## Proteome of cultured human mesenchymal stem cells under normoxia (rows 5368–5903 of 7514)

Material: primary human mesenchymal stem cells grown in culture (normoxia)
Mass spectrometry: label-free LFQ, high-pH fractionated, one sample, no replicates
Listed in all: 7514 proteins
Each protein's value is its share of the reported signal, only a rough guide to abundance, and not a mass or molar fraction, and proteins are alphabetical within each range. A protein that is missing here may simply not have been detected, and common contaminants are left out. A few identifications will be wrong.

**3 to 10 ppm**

| symbol | protein name |
| --- | --- |
| ABCB10 | ATP-binding cassette sub-family B member 10, mitochondrial |
| ABCB6 | ATP-binding cassette sub-family B member 6 |
| ACOT1 | Acyl-coenzyme A thioesterase 1 |
| ADARB1 | Double-stranded RNA-specific editase 1 |
| ADAT3 | Probable inactive tRNA-specific adenosine deaminase-like protein 3 |
| AGPAT1 | 1-acyl-sn-glycerol-3-phosphate acyltransferase alpha |
| AKR1C2 | Aldo-keto reductase family 1 member C2 |
| AKR1D1 | Aldo-keto reductase family 1 member D1 |
| ALKBH8 | tRNA (carboxymethyluridine(34)-5-O)-methyltransferase ALKBH8 |
| AMD1 | S-adenosylmethionine decarboxylase proenzyme |
| AMFR | E3 ubiquitin-protein ligase AMFR |
| ANAPC2 | Anaphase-promoting complex subunit 2 |
| ANGEL2 | Protein angel homolog 2 |
| ANKRD39 | Ankyrin repeat domain-containing protein 39 |
| AP1G2 | AP-1 complex subunit gamma-like 2 |
| AP3M2 | AP-3 complex subunit mu-2 |
| AP4S1 | AP-4 complex subunit sigma-1 |
| APC | Adenomatous polyposis coli protein |
| APOA2 | Apolipoprotein A-II |
| APOA4 | Apolipoprotein A-IV |
| APOE | Apolipoprotein E |
| APOO | MICOS complex subunit MIC26 |
| APTX | Aprataxin |
| ARAP3 | Arf-GAP with Rho-GAP domain, ANK repeat and PH domain-containing protein 3 |
| ARFRP1 | ADP-ribosylation factor-related protein 1 |
| ARHGAP11A | Rho GTPase-activating protein 11A |
| ARID4A | AT-rich interactive domain-containing protein 4A |
| ARID5B | AT-rich interactive domain-containing protein 5B |
| ARL14EP | ARL14 effector protein |
| ARRB2 | Beta-arrestin-2 |
| ASXL2 | Putative Polycomb group protein ASXL2 |
| ATAD2 | ATPase family AAA domain-containing protein 2 |
| ATAD2B | ATPase family AAA domain-containing protein 2B |
| ATAT1 | Alpha-tubulin N-acetyltransferase 1 |
| ATN1 | Atrophin-1 |
| ATP2B3 | Plasma membrane calcium-transporting ATPase 3 |
| ATP6AP2 | Renin receptor |
| ATXN7 | Ataxin-7 |
| ATXN7L3B | Ataxin-7-like protein 3B |
| AZI2 | 5-azacytidine-induced protein 2 |
| B3GNTL1 | Queuosine-tRNA galactosyltransferase |
| B4GALT4 | Beta-1,4-galactosyltransferase 4 |
| BANP | Protein BANP |
| BCL2L1 | Bcl-2-like protein 1 |
| BCL2L13 | Bcl-2-like protein 13 |
| BCOR | BCL-6 corepressor |
| BECN1 | Beclin-1 |
| BEND3 | BEN domain-containing protein 3 |
| BICC1 | Protein bicaudal C homolog 1 |
| BIRC2 | Baculoviral IAP repeat-containing protein 2 |
| BLOC1S1 | Biogenesis of lysosome-related organelles complex 1 subunit 1 |
| BNIP3L | BCL2/adenovirus E1B 19 kDa protein-interacting protein 3-like |
| BOD1 | Biorientation of chromosomes in cell division protein 1 |
| BRD8 | Bromodomain-containing protein 8 |
| BSDC1 | BSD domain-containing protein 1 |
| BST2 | Bone marrow stromal antigen 2 |
| BTBD8 | BTB/POZ domain-containing protein 8 |
| C17orf75 | Protein Njmu-R1 |
| C1orf52 | UPF0690 protein C1orf52 |
| C7orf25 | UPF0415 protein C7orf25 |
| CACUL1 | CDK2-associated and cullin domain-containing protein 1 |
| CALB2 | Calretinin |
| CARD9 | Caspase recruitment domain-containing protein 9 |
| CASP9 | Caspase-9 |
| CCDC127 | Coiled-coil domain-containing protein 127 |
| CCDC174 | Coiled-coil domain-containing protein 174 |
| CCDC88B | Coiled-coil domain-containing protein 88B |
| CCDC90B | Coiled-coil domain-containing protein 90B, mitochondrial |
| CCDC97 | Coiled-coil domain-containing protein 97 |
| CCM2 | Cerebral cavernous malformations 2 protein |
| CCNA2 | Cyclin-A2 |
| CCNT2 | Cyclin-T2 |
| CD46 | Membrane cofactor protein |
| CDC42EP4 | Cdc42 effector protein 4 |
| CDR2 | Cerebellar degeneration-related protein 2 |
| CEBPB | CCAAT/enhancer-binding protein beta |
| CEBPD | CCAAT/enhancer-binding protein delta |
| CENPX | Centromere protein X |
| CEP135 | Centrosomal protein of 135 kDa |
| CEP57 | Centrosomal protein of 57 kDa |
| CFAP410 | Cilia- and flagella-associated protein 410 |
| CFH | Complement factor H |
| CGAS | Cyclic GMP-AMP synthase |
| CHAF1A | Chromatin assembly factor 1 subunit A |
| CHCHD5 | Coiled-coil-helix-coiled-coil-helix domain-containing protein 5 |
| CHKB | Choline/ethanolamine kinase |
| CHPF | Chondroitin sulfate synthase 2 |
| CIAO2A | Cytosolic iron-sulfur assembly component 2A |
| CIC | Protein capicua homolog |
| CLCN3 | H(+)/Cl(-) exchange transporter 3 |
| CLK3 | Dual specificity protein kinase CLK3 |
| CLP1 | Polyribonucleotide 5'-hydroxyl-kinase Clp1 |
| CNOT11 | CCR4-NOT transcription complex subunit 11 |
| COMMD1 | COMM domain-containing protein 1 |
| COPRS | Coordinator of PRMT5 and differentiation stimulator |
| COQ8A | Atypical kinase COQ8A, mitochondrial |
| CORO2A | Coronin-2A |
| CPA4 | Carboxypeptidase A4 |
| CPNE8 | Copine-8 |
| CRADD | Death domain-containing protein CRADD |
| CRYL1 | Lambda-crystallin homolog |
| CSNK1G3 | Casein kinase I isoform gamma-3 |
| CUTC | Copper homeostasis protein cutC homolog |
| CWC25 | Pre-mRNA-splicing factor CWC25 homolog |
| CYB5R4 | Cytochrome b5 reductase 4 |
| CYTH1 | Cytohesin-1 |
| CYTH3 | Cytohesin-3 |
| DAPK1 | Death-associated protein kinase 1 |
| DCAKD | Dephospho-CoA kinase domain-containing protein |
| DCP2 | m7GpppN-mRNA hydrolase |
| DCUN1D5 | DCN1-like protein 5 |
| DDHD1 | Phospholipase DDHD1 |
| DDX28 | Probable ATP-dependent RNA helicase DDX28 |
| DDX49 | Probable ATP-dependent RNA helicase DDX49 |
| DDX60 | Probable ATP-dependent RNA helicase DDX60 |
| DDX60L | Probable ATP-dependent RNA helicase DDX60-like |
| DENND1A | DENN domain-containing protein 1A |
| DFFB | DNA fragmentation factor subunit beta |
| DHODH | Dihydroorotate dehydrogenase (quinone), mitochondrial |
| DHRS3 | Short-chain dehydrogenase/reductase 3 |
| DHRS7B | Dehydrogenase/reductase SDR family member 7B |
| DHTKD1 | 2-oxoadipate dehydrogenase complex component E1 |
| DHX33 | ATP-dependent RNA helicase DHX33 |
| DHX34 | Probable ATP-dependent RNA helicase DHX34 |
| DHX40 | Probable ATP-dependent RNA helicase DHX40 |
| DIP2A | Disco-interacting protein 2 homolog A |
| DLGAP5 | Disks large-associated protein 5 |
| DNAJC16 | DnaJ homolog subfamily C member 16 |
| DPH1 | 2-(3-amino-3-carboxypropyl)histidine synthase subunit 1 |
| DPM3 | Dolichol-phosphate mannosyltransferase subunit 3 |
| DSN1 | Kinetochore-associated protein DSN1 homolog |
| DTWD1 | tRNA-uridine aminocarboxypropyltransferase 1 |
| DYM | Dymeclin |
| DYNC2I1 | Cytoplasmic dynein 2 intermediate chain 1 |
| EARS2 | Nondiscriminating glutamyl-tRNA synthetase EARS2, mitochondrial |
| EBP | 3-beta-hydroxysteroid-Delta(8),Delta(7)-isomerase |
| ELF2 | ETS-related transcription factor Elf-2 |
| ELOF1 | Transcription elongation factor 1 homolog |
| ELP5 | Elongator complex protein 5 |
| EMC10 | ER membrane protein complex subunit 10 |
| EPHX2 | Bifunctional epoxide hydrolase 2 |
| EPX | Eosinophil peroxidase |
| ERAL1 | GTPase Era, mitochondrial |
| ERCC6 | DNA excision repair protein ERCC-6 |
| ERF | ETS domain-containing transcription factor ERF |
| ERG | Transcriptional regulator ERG |
| ERGIC2 | Endoplasmic reticulum-Golgi intermediate compartment protein 2 |
| ERMP1 | Endoplasmic reticulum metallopeptidase 1 |
| F8A1 | 40-kDa huntingtin-associated protein |
| FADS1 | Acyl-CoA (8-3)-desaturase |
| FADS3 | Fatty acid desaturase 3 |
| FAIM | Fas apoptotic inhibitory molecule 1 |
| FAM162A | Protein FAM162A |
| FAM177A1 | Protein FAM177A1 |
| FAM193A | Protein FAM193A |
| FARP2 | FERM, ARHGEF and pleckstrin domain-containing protein 2 |
| FBH1 | F-box DNA helicase 1 |
| FBXL20 | F-box/LRR-repeat protein 20 |
| FDX1 | Adrenodoxin, mitochondrial |
| FES | Tyrosine-protein kinase Fes/Fps |
| FILIP1L | Filamin A-interacting protein 1-like |
| FIS1 | Mitochondrial fission 1 protein |
| FUT11 | GDP-fucose protein O-fucosyltransferase 4 |
| FUT8 | Alpha-(1,6)-fucosyltransferase |
| FZD6 | Frizzled-6 |
| GALNT6 | Polypeptide N-acetylgalactosaminyltransferase 6 |
| GALT | Galactose-1-phosphate uridylyltransferase |
| GATA2 | Endothelial transcription factor GATA-2 |
| GATB | Glutamyl-tRNA(Gln) amidotransferase subunit B, mitochondrial |
| GBP4 | Guanylate-binding protein 4 |
| GDAP2 | Ganglioside-induced differentiation-associated protein 2 |
| GFER | FAD-linked sulfhydryl oxidase ALR |
| GINS1 | DNA replication complex GINS protein PSF1 |
| GINS3 | DNA replication complex GINS protein PSF3 |
| GLI2 | Zinc finger protein GLI2 |
| GLT8D2 | Glycosyltransferase 8 domain-containing protein 2 |
| GMEB2 | Glucocorticoid modulatory element-binding protein 2 |
| GNA15 | Guanine nucleotide-binding protein subunit alpha-15 |
| GNG2 | Guanine nucleotide-binding protein G(I)/G(S)/G(O) subunit gamma-2 |
| GON7 | EKC/KEOPS complex subunit GON7 |
| GPAM | Glycerol-3-phosphate acyltransferase 1, mitochondrial |
| GPATCH4 | G patch domain-containing protein 4 |
| GPBP1 | Vasculin |
| GPR107 | Protein GPR107 |
| GRB10 | Growth factor receptor-bound protein 10 |
| GSKIP | GSK3B-interacting protein |
| GSTCD | Glutathione S-transferase C-terminal domain-containing protein |
| GSTT2B/GSTT2 | Glutathione S-transferase theta-2B |
| GTF3C2 | General transcription factor 3C polypeptide 2 |
| HAUS3 | HAUS augmin-like complex subunit 3 |
| HAUS5 | HAUS augmin-like complex subunit 5 |
| HDAC5 | Histone deacetylase 5 |
| HDGFL3 | Hepatoma-derived growth factor-related protein 3 |
| HDHD3 | Haloacid dehalogenase-like hydrolase domain-containing protein 3 |
| HECA | Headcase protein homolog |
| HIKESHI | Protein Hikeshi |
| HLA-DPB1 | HLA class II histocompatibility antigen, DP beta 1 chain |
| HMBOX1 | Homeobox-containing protein 1 |
| HMG20B | SWI/SNF-related matrix-associated actin-dependent regulator of chromatin subfamily E member 1-related |
| HMOX1 | Heme oxygenase 1 |
| HOXD13 | Homeobox protein Hox-D13 |
| HS2ST1 | Heparan sulfate 2-O-sulfotransferase 1 |
| HSDL1 | Inactive hydroxysteroid dehydrogenase-like protein 1 |
| HSF2 | Heat shock factor protein 2 |
| HSPA1L | Heat shock 70 kDa protein 1-like |
| ICAM1 | Intercellular adhesion molecule 1 |
| IFIH1 | Interferon-induced helicase C domain-containing protein 1 |
| IFIT1 | Antiviral innate immune response effector IFIT1 |
| IFT122 | Intraflagellar transport protein 122 homolog |
| IFT57 | Intraflagellar transport protein 57 homolog |
| IFT80/TRIM59 | Intraflagellar transport protein 80 homolog |
| IGHA1 | Immunoglobulin heavy constant alpha 1 |
| IGHM | Immunoglobulin heavy constant mu |
| IKZF2 | Zinc finger protein Helios |
| IL17RA | Interleukin-17 receptor A |
| IL18R1 | Interleukin-18 receptor 1 |
| ILRUN | Protein ILRUN |
| ING3 | Inhibitor of growth protein 3 |
| INTS2 | Integrator complex subunit 2 |
| IP6K1 | Inositol hexakisphosphate kinase 1 |
| IREB2 | Iron-responsive element-binding protein 2 |
| IRF9 | Interferon regulatory factor 9 |
| ISG20L2 | Interferon-stimulated 20 kDa exonuclease-like 2 |
| ITGA6 | Integrin alpha-6 |
| ITPK1 | Inositol-tetrakisphosphate 1-kinase |
| JAGN1 | Protein jagunal homolog 1 |
| JAM3 | Junctional adhesion molecule C |
| JMJD4 | 2-oxoglutarate and iron-dependent oxygenase JMJD4 |
| JUN | Transcription factor Jun |
| KCNAB2 | Voltage-gated potassium channel subunit beta-2 |
| KCTD10 | BTB/POZ domain-containing adapter for CUL3-mediated RhoA degradation protein 3 |
| KCTD3 | BTB/POZ domain-containing protein KCTD3 |
| KDM6A | Lysine-specific demethylase 6A |
| KIF21A | Kinesin-like protein KIF21A |
| KIF3A | Kinesin-like protein KIF3A |
| KLHDC4 | Kelch domain-containing protein 4 |
| KMT2E | Inactive histone-lysine N-methyltransferase 2E |
| KRIT1 | Krev interaction trapped protein 1 |
| L2HGDH | L-2-hydroxyglutarate dehydrogenase, mitochondrial |
| L3MBTL3 | Lethal(3)malignant brain tumor-like protein 3 |
| L3MBTL4 | Lethal(3)malignant brain tumor-like protein 4 |
| LAGE3 | EKC/KEOPS complex subunit LAGE3 |
| LBP | Lipopolysaccharide-binding protein |
| LCMT2 | tRNA wybutosine-synthesizing protein 4 |
| LGALSL | Galectin-related protein |
| LIMD2 | LIM domain-containing protein 2 |
| LPCAT4 | Lysophospholipid acyltransferase LPCAT4 |
| LRRC42 | Leucine-rich repeat-containing protein 42 |
| LRRC8A | Volume-regulated anion channel subunit LRRC8A |
| MAF1 | Repressor of RNA polymerase III transcription MAF1 homolog |
| MAFK | Transcription factor MafK |
| MAML1 | Mastermind-like protein 1 |
| MANBA | Beta-mannosidase |
| MAOB | Amine oxidase [flavin-containing] B |
| MAPK7 | Mitogen-activated protein kinase 7 |
| MAPK8 | Mitogen-activated protein kinase 8 |
| MAPK9 | Mitogen-activated protein kinase 9 |
| MAPKAP1 | Target of rapamycin complex 2 subunit MAPKAP1 |
| MAST4 | Microtubule-associated serine/threonine-protein kinase 4 |
| MAU2 | MAU2 chromatid cohesion factor homolog |
| MBD4 | Methyl-CpG-binding domain protein 4 |
| MBLAC2 | Acyl-coenzyme A thioesterase MBLAC2 |
| MBOAT2 | Membrane-bound glycerophospholipid O-acyltransferase 2 |
| MCFD2 | Multiple coagulation factor deficiency protein 2 |
| MDFIC | MyoD family inhibitor domain-containing protein |
| MED11 | Mediator of RNA polymerase II transcription subunit 11 |
| MED13L | Mediator of RNA polymerase II transcription subunit 13-like |
| MED18 | Mediator of RNA polymerase II transcription subunit 18 |
| MED22 | Mediator of RNA polymerase II transcription subunit 22 |
| MEGF6 | Multiple epidermal growth factor-like domains protein 6 |
| MEST | Mesoderm-specific transcript homolog protein |
| MIEF1 | Mitochondrial dynamics protein MIEF1 |
| MIF4GD | MIF4G domain-containing protein |
| MITD1 | MIT domain-containing protein 1 |
| MRGBP | MRG/MORF4L-binding protein |
| MRPS21 | Small ribosomal subunit protein bS21m |
| MRPS33 | Small ribosomal subunit protein mS33 |
| MRTFB | Myocardin-related transcription factor B |
| MTA3 | Metastasis-associated protein MTA3 |
| MTERF3 | Transcription termination factor 3, mitochondrial |
| MTERF4 | Transcription termination factor 4, mitochondrial |
| MTHFS | 5-formyltetrahydrofolate cyclo-ligase |
| MTMR10 | Myotubularin-related protein 10 |
| MTO1 | 5-taurinomethyluridine-[tRNA] synthase subunit MTO1, mitochondrial |
| MTRES1 | Mitochondrial transcription rescue factor 1 |
| MTSS2 | Protein MTSS 2 |
| MVB12A | Multivesicular body subunit 12A |
| MYEF2 | Myelin expression factor 2 |
| MYO19 | Unconventional myosin-XIX |
| NAA20 | N-alpha-acetyltransferase 20 |
| NAB2 | NGFI-A-binding protein 2 |
| NAF1 | H/ACA ribonucleoprotein complex non-core subunit NAF1 |
| NAIP | Baculoviral IAP repeat-containing protein 1 |
| NAPRT | Nicotinate phosphoribosyltransferase |
| NAT14 | Probable N-acetyltransferase 14 |
| NCAPD3 | Condensin-2 complex subunit D3 |
| NCKAP5L | Nck-associated protein 5-like |
| NCOA1 | Nuclear receptor coactivator 1 |
| NDEL1 | Nuclear distribution protein nudE-like 1 |
| NDUFA11 | NADH dehydrogenase [ubiquinone] 1 alpha subcomplex subunit 11 |
| NDUFAF1 | Complex I intermediate-associated protein 30, mitochondrial |
| NDUFAF8 | NADH dehydrogenase [ubiquinone] 1 alpha subcomplex assembly factor 8 |
| NFATC3 | Nuclear factor of activated T-cells, cytoplasmic 3 |
| NFYA | Nuclear transcription factor Y subunit alpha |
| NGDN | Neuroguidin |
| NHLRC3 | NHL repeat-containing protein 3 |
| NHSL2 | NHS-like protein 2 |
| NLRX1 | NLR family member X1 |
| NME4 | Nucleoside diphosphate kinase, mitochondrial |
| NMNAT3 | Nicotinamide/nicotinic acid mononucleotide adenylyltransferase 3 |
| NOL12 | Nucleolar protein 12 |
| NRF1 | Nuclear respiratory factor 1 |
| NSMCE1 | Non-structural maintenance of chromosomes element 1 homolog |
| NUAK1 | NUAK family SNF1-like kinase 1 |
| NUDT19 | Acyl-coenzyme A diphosphatase NUDT19 |
| NUTM1 | NUT family member 1 |
| OCIAD2 | OCIA domain-containing protein 2 |
| OPCML | Opioid-binding protein/cell adhesion molecule |
| ORC4 | Origin recognition complex subunit 4 |
| P3H2 | Prolyl 3-hydroxylase 2 |
| P4HTM | Transmembrane prolyl 4-hydroxylase |
| PARP12 | Protein mono-ADP-ribosyltransferase PARP12 |
| PASK | PAS domain-containing serine/threonine-protein kinase |
| PBX2 | Pre-B-cell leukemia transcription factor 2 |
| PCLAF | PCNA-associated factor |
| PCTP | Phosphatidylcholine transfer protein |
| PCYOX1L | Prenylcysteine oxidase 1-like |
| PDCD2 | Programmed cell death protein 2 |
| PDCL | Phosducin-like protein |
| PDK1 | [Pyruvate dehydrogenase (acetyl-transferring)] kinase isozyme 1, mitochondrial |
| PEX16 | Peroxisomal membrane protein PEX16 |
| PHF20L1 | PHD finger protein 20-like protein 1 |
| PHKG2 | Phosphorylase b kinase gamma catalytic chain, liver/testis isoform |
| PHLDA3 | Pleckstrin homology-like domain family A member 3 |
| PIK3CB | Phosphatidylinositol 4,5-bisphosphate 3-kinase catalytic subunit beta isoform |
| PIKFYVE | 1-phosphatidylinositol 3-phosphate 5-kinase |
| PINX1 | PIN2/TERF1-interacting telomerase inhibitor 1 |
| PITPNM1 | Membrane-associated phosphatidylinositol transfer protein 1 |
| PJA2 | E3 ubiquitin-protein ligase Praja-2 |
| PLA2G15 | Lysosomal phospholipase A and acyltransferase |
| PLCB1 | 1-phosphatidylinositol 4,5-bisphosphate phosphodiesterase beta-1 |
| PLCB2 | 1-phosphatidylinositol 4,5-bisphosphate phosphodiesterase beta-2 |
| PLCD3 | 1-phosphatidylinositol 4,5-bisphosphate phosphodiesterase delta-3 |
| PLEKHM2 | Pleckstrin homology domain-containing family M member 2 |
| PLGRKT | Plasminogen receptor (KT) |
| PLK1 | Serine/threonine-protein kinase PLK1 |
| PLPP3 | Phospholipid phosphatase 3 |
| PMS2 | Mismatch repair endonuclease PMS2 |
| POLE4 | DNA polymerase epsilon subunit 4 |
| POLR2D | DNA-directed RNA polymerase II subunit RPB4 |
| POLR2K | DNA-directed RNA polymerases I, II, and III subunit RPABC4 |
| POLR3H | DNA-directed RNA polymerase III subunit RPC8 |
| PPM1H | Protein phosphatase 1H |
| PPP3CC | Serine/threonine-protein phosphatase 2B catalytic subunit gamma isoform |
| PRDM2 | PR domain zinc finger protein 2 |
| PRIM1 | DNA primase small subunit |
| PRKAB1 | 5'-AMP-activated protein kinase subunit beta-1 |
| PRKAR1B | cAMP-dependent protein kinase type I-beta regulatory subunit |
| PSMG4 | Proteasome assembly chaperone 4 |
| PTDSS2 | Phosphatidylserine synthase 2 |
| PTGIS | Prostacyclin synthase |
| PTGR2 | Prostaglandin reductase 2 |
| PTPMT1 | Phosphatidylglycerophosphatase and protein-tyrosine phosphatase 1 |
| PTPN7 | Tyrosine-protein phosphatase non-receptor type 7 |
| PTPRA | Receptor-type tyrosine-protein phosphatase alpha |
| PTPRC | Receptor-type tyrosine-protein phosphatase C |
| PTRH1 | Peptidyl-tRNA hydrolase |
| PTRHD1 | Putative peptidyl-tRNA hydrolase PTRHD1 |
| PUS7L | Pseudouridylate synthase PUS7L |
| PYURF | Protein preY, mitochondrial |
| QRSL1 | Glutamyl-tRNA(Gln) amidotransferase subunit A, mitochondrial |
| R3HDM2 | R3H domain-containing protein 2 |
| RAB28 | Ras-related protein Rab-28 |
| RAB44 | Ras-related protein Rab-44 |
| RAB5IF | GEL complex subunit OPTI |
| RAB6B | Ras-related protein Rab-6B |
| RANBP10 | Ran-binding protein 10 |
| RAPGEF1 | Rap guanine nucleotide exchange factor 1 |
| RASSF2 | Ras association domain-containing protein 2 |
| RBL2 | Retinoblastoma-like protein 2 |
| RBM23 | Probable RNA-binding protein 23 |
| RBM4B | RNA-binding protein 4B |
| RC3H1 | Roquin-1 |
| RCAN1 | Calcipressin-1 |
| RECQL4 | ATP-dependent DNA helicase Q4 |
| REL | Proto-oncogene c-Rel |
| REST | RE1-silencing transcription factor |
| RETREG3 | Reticulophagy regulator 3 |
| RFK | Riboflavin kinase |
| RGS3 | Regulator of G-protein signaling 3 |
| RHOBTB3 | Rho-related BTB domain-containing protein 3 |
| RIOX1 | Ribosomal oxygenase 1 |
| RNF170 | E3 ubiquitin-protein ligase RNF170 |
| RPUSD4 | Pseudouridylate synthase RPUSD4, mitochondrial |
| RRM2B | Ribonucleoside-diphosphate reductase subunit M2 B |
| RRP36 | Ribosomal RNA processing protein 36 homolog |
| RWDD4 | RWD domain-containing protein 4 |
| RYR1 | Ryanodine receptor 1 |
| SAMD4A | Protein Smaug homolog 1 |
| SAMSN1 | SAM domain-containing protein SAMSN-1 |
| SAP130 | Histone deacetylase complex subunit SAP130 |
| SCAPER | S phase cyclin A-associated protein in the endoplasmic reticulum |
| SCML2 | Sex comb on midleg-like protein 2 |
| SCO2 | Protein SCO2 homolog, mitochondrial |
| SDCCAG8 | Serologically defined colon cancer antigen 8 |
| SENP1 | Sentrin-specific protease 1 |
| SEPTIN3 | Neuronal-specific septin-3 |
| SETMAR | Histone-lysine N-methyltransferase SETMAR |
| SGCB | Beta-sarcoglycan |
| SH2B1 | SH2B adapter protein 1 |
| SIKE1 | Suppressor of IKBKE 1 |
| SIN3B | Paired amphipathic helix protein Sin3b |
| SLC20A2 | Sodium-dependent phosphate transporter 2 |
| SLC25A11 | Mitochondrial 2-oxoglutarate/malate carrier protein |
| SLC27A3 | Long-chain fatty acid transport protein 3 |
| SLC2A3/SLC2A14 | Solute carrier family 2, facilitated glucose transporter member 3 |
| SLC39A10 | Zinc transporter ZIP10 |
| SLC4A4 | Electrogenic sodium bicarbonate cotransporter 1 |
| SMIM12 | Small integral membrane protein 12 |
| SNX14 | Sorting nexin-14 |
| SNX19 | Sorting nexin-19 |
| SNX21 | Sorting nexin-21 |
| SNX30 | Sorting nexin-30 |
| SORT1 | Sortilin |
| SP4 | Transcription factor Sp4 |
| SPG11 | Spatacsin |
| SPG7 | Mitochondrial inner membrane m-AAA protease component paraplegin |
| SPRYD3 | SPRY domain-containing protein 3 |
| SPTA1 | Spectrin alpha chain, erythrocytic 1 |
| SRGAP3 | SLIT-ROBO Rho GTPase-activating protein 3 |
| STEAP3 | Metalloreductase STEAP3 |
| STEEP1 | STING ER exit protein |
| STK11IP | Serine/threonine-protein kinase 11-interacting protein |
| STX10 | Syntaxin-10 |
| STX2 | Syntaxin-2 |
| STX6 | Syntaxin-6 |
| STX8 | Syntaxin-8 |
| SUPT20H | Transcription factor SPT20 homolog |
| SYNJ2BP | Synaptojanin-2-binding protein |
| SZT2 | KICSTOR complex protein SZT2 |
| TAF5L | TAF5-like RNA polymerase II p300/CBP-associated factor-associated factor 65 kDa subunit 5L |
| TAMM41 | Phosphatidate cytidylyltransferase, mitochondrial |
| TAPBP | Tapasin |
| TARBP1 | tRNA (guanosine(18)-2'-O)-methyltransferase TARBP1 |
| TARS2 | Threonine--tRNA ligase, mitochondrial |
| TARS3 | Threonine--tRNA ligase 2, cytoplasmic |
| TATDN3 | Deoxyribonuclease TATDN3 |
| TBCK | TBC domain-containing protein kinase-like protein |
| TCP11L1 | T-complex protein 11-like protein 1 |
| TDP2 | Tyrosyl-DNA phosphodiesterase 2 |
| TEAD1 | Transcriptional enhancer factor TEF-1 |
| TECPR1 | Tectonin beta-propeller repeat-containing protein 1 |
| TGFBR2 | TGF-beta receptor type-2 |
| TIMM29 | Mitochondrial import inner membrane translocase subunit Tim29 |
| TK1 | Thymidine kinase, cytosolic |
| TLE4 | Transducin-like enhancer protein 4 |
| TMEM131 | Transmembrane protein 131 |
| TMEM87A | Transmembrane protein 87A |
| TMOD2 | Tropomodulin-2 |
| TMT1A | Thiol S-methyltransferase TMT1A |
| TNFAIP2 | Tumor necrosis factor alpha-induced protein 2 |
| TNFAIP3 | Tumor necrosis factor alpha-induced protein 3 |
| TNIK | TRAF2 and NCK-interacting protein kinase |
| TNIP2 | TNFAIP3-interacting protein 2 |
| TNK2 | Activated CDC42 kinase 1 |
| TOM1L1 | TOM1-like protein 1 |
| TOMM20 | Mitochondrial import receptor subunit TOM20 homolog |
| TOP3A | DNA topoisomerase 3-alpha |
| TPPP | Tubulin polymerization-promoting protein |
| TPX2 | Targeting protein for Xklp2 |
| TRAPPC1 | Trafficking protein particle complex subunit 1 |
| TRMT11 | tRNA (guanine(10)-N(2))-methyltransferase TRMT11 |
| TTC13 | Tetratricopeptide repeat protein 13 |
| TTC21B | Tetratricopeptide repeat protein 21B |
| TTI1 | TELO2-interacting protein 1 homolog |
| TUBB1 | Tubulin beta-1 chain |
| TUBB2B | Tubulin beta-2B chain |
| TUBGCP4 | Gamma-tubulin complex component 4 |
| TUFT1 | Tuftelin |
| TXNRD3 | Thioredoxin reductase 3 |
| UBE2A | Ubiquitin-conjugating enzyme E2 A |
| UBE2D4 | Ubiquitin-conjugating enzyme E2 D4 |
| UBE2E1 | Ubiquitin-conjugating enzyme E2 E1 |
| UBE2H | Ubiquitin-conjugating enzyme E2 H |
| UBE2R2 | Ubiquitin-conjugating enzyme E2 R2 |
| UBR3 | E3 ubiquitin-protein ligase UBR3 |
| UBTD1/UBTD2 | Ubiquitin domain-containing protein 1 |
| UBXN2A | UBX domain-containing protein 2A |
| UPRT | Uracil phosphoribosyltransferase homolog |
| URB2 | Unhealthy ribosome biogenesis protein 2 homolog |
| USF1 | Upstream stimulatory factor 1 |
| USP32 | Ubiquitin carboxyl-terminal hydrolase 32 |
| UXS1 | UDP-glucuronic acid decarboxylase 1 |
| VANGL1 | Vang-like protein 1 |
| VAV1 | Proto-oncogene vav |
| VHL | von Hippel-Lindau disease tumor suppressor |
| VMAC | Vimentin-type intermediate filament-associated coiled-coil protein |
| VNN1 | Pantetheinase |
| VPS37C | Vacuolar protein sorting-associated protein 37C |
| VPS72 | Vacuolar protein sorting-associated protein 72 homolog |
| VSIR | V-type immunoglobulin domain-containing suppressor of T-cell activation |
| WDCP | WD repeat and coiled-coil-containing protein |
| WDR41 | WD repeat-containing protein 41 |
| WDR45B | WD repeat domain phosphoinositide-interacting protein 3 |
| WDR59 | GATOR2 complex protein WDR59 |
| WDR76 | WD repeat-containing protein 76 |
| WDR89 | WD repeat-containing protein 89 |
| WIPF2 | WAS/WASL-interacting protein family member 2 |
| WRAP53 | Telomerase Cajal body protein 1 |
| WWP2 | NEDD4-like E3 ubiquitin-protein ligase WWP2 |
| XPA | DNA repair protein complementing XP-A cells |
| XPNPEP3 | Xaa-Pro aminopeptidase 3 |
| YIPF3 | Protein YIPF3 |
| ZBTB14 | Zinc finger and BTB domain-containing protein 14 |
| ZBTB44 | Zinc finger and BTB domain-containing protein 44 |
| ZBTB8OS | Protein archease |
| ZC3H8 | Zinc finger CCCH domain-containing protein 8 |
| ZCRB1 | Zinc finger CCHC-type and RNA-binding motif-containing protein 1 |
| ZDHHC13 | Palmitoyltransferase ZDHHC13 |
| ZDHHC20 | Palmitoyltransferase ZDHHC20 |
| ZFAND2B | AN1-type zinc finger protein 2B |
| ZHX3 | Zinc fingers and homeoboxes protein 3 |
| ZMYND11 | Zinc finger MYND domain-containing protein 11 |
| ZNF131 | Zinc finger protein 131 |
| ZNF593 | Zinc finger protein 593 |
| ZNF629 | Zinc finger protein 629 |
| ZNF644 | Zinc finger protein 644 |
| ZNF691 | Zinc finger protein 691 |
| ZNF703 | Zinc finger protein 703 |
| ZNF84 | Zinc finger protein 84 |
| ZNF865 | Zinc finger protein 865 |
| ZNF93 | Zinc finger protein 93 |
| ZNHIT6 | Box C/D snoRNA protein 1 |
| ZSCAN18 | Zinc finger and SCAN domain-containing protein 18 |
| ZSWIM8 | Zinc finger SWIM domain-containing protein 8 |
| ZWILCH | Protein zwilch homolog |